== Bordetella pertussis Haloacid-type dehydrogenase (BP2017) ==

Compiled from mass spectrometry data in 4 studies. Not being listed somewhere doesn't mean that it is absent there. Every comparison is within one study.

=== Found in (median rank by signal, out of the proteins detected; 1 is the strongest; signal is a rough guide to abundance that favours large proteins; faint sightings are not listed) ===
* cultured cells; #560 of 1500 (4 studies, 490 to 620)

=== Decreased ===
* hfq deletion vs wild type, both in iron-replete medium [Bordetella pertussis Tohama I cultured in Steiner-Scholte medium]: 2.3x (n=4)
* hfq deletion vs wild type, both in iron-depleted medium [Bordetella pertussis Tohama I cultured in Steiner-Scholte medium]: 2.4x (n=4)
* iron-depleted vs iron-replete medium, wild type [Bordetella pertussis Tohama I cultured in Steiner-Scholte medium]: 2.6x (n=4)
* iron-depleted vs iron-replete medium, hfq mutant [Bordetella pertussis Tohama I cultured in Steiner-Scholte medium]: 2.6x (n=4)